# Cytochrome P450 3A1 (Cyp3a1) in Rattus norvegicus

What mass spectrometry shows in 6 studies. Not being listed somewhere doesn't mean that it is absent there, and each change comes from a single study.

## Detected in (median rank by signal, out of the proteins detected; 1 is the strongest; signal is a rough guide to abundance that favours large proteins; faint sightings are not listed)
liver | rank 1300 of 3500 (6 studies, 830 to 2200)

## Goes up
high-dose disulfiram vs control diet, in liver of adult male Sprague-Dawley rats fed a standard diet: 1.6x (n=8)

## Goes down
ZSF1 obese HFpEF vs WKY control, in liver of rats: 1.6x (n=5)